**Human blood plasma lipids 2 h after a GLA-rich borage oil meal versus fasting**

Healthy adults ate a test meal containing borage oil, a rich source of gamma-linolenic acid (GLA, 18:3 n-6), and plasma drawn 2 h later was compared with their own fasting plasma. GLA is an omega-6 fatty acid that the body can elongate to dihomo-gamma-linolenic acid. Lipids were measured by reversed-phase LC with positive-mode electrospray mass spectrometry against internal standards.

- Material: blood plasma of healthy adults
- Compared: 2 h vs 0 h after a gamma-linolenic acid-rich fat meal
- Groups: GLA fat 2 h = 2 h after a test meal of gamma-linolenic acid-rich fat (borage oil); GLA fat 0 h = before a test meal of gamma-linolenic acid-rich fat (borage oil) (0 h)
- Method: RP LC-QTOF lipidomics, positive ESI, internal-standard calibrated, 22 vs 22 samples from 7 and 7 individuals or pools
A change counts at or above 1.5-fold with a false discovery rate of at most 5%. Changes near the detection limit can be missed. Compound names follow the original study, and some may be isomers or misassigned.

Of 202 compounds compared, 37 were higher and none lower in “GLA fat 2 h” than in “GLA fat 0 h”.

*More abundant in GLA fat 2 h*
- TG 54:8; 54×, 22/22 agree
- TG 48:5; 44×, 22/22 agree
- TG 42:2; 28×, 22/22 agree
- TG 54:9; 22×, 22/22 agree
- TG 60:3; 21×, 22/22 agree
- TG 58:4; 20×, 22/22 agree
- TG 48:4; 19×, 22/22 agree
- TG 40:0; 19×, 22/22 agree
- TG 46:3; 18×, 22/22 agree
- TG 60:2; 14×, 21/22 agree
- TG 44:2; 14×, 22/22 agree
- TG 46:2; 14×, 22/22 agree
- TG 60:4; 13×, 22/22 agree
- TG 58:3; 13×, 22/22 agree
- TG 42:1; 13×, 22/22 agree
- TG 58:2; 12×, 22/22 agree
- TG 54:7; 11×, 22/22 agree
- TG 52:6; 9.5×, 22/22 agree
- TG 44:1; 9.4×, 22/22 agree
- TG 56:1; 8.7×, 22/22 agree
- TG 44:0; 8.6×, 22/22 agree
- TG 42:0; 8×, 22/22 agree
- TG 58:5; 7.4×, 22/22 agree
- TG 46:1; 7.4×, 22/22 agree
- TG 48:3; 7.2×, 22/22 agree
- TG 56:2; 6.9×, 22/22 agree
- TG 56:3; 6.3×, 22/22 agree
- TG 50:6; 6×, 22/22 agree
- TG 54:6; 4.2×, 22/22 agree
- TG 56:4; 4×, 22/22 agree
- TG 52:5; 3.7×, 22/22 agree
- DG 36:5; 3.7×, 21/21 agree
- TG 58:6; 3.4×, 20/22 agree
- TG 56:9; 3.2×, 21/22 agree
- TG 54:1; 3.1×, 21/22 agree
- TG 46:0; 3.1×, 22/22 agree
- TG 54:5; 2.3×, 22/22 agree

The strongest rises are in highly unsaturated triacylglycerols such as TG 54:8 and 54:9, compositions that fit several 18:3 chains, as expected from GLA-rich borage oil. Short species such as TG 40:0 and 42:2 also increase, as they do after the control meal. Every change is an increase, and the largest are all in triacylglycerols. The 22 samples per group are repeat test days from 7 individuals.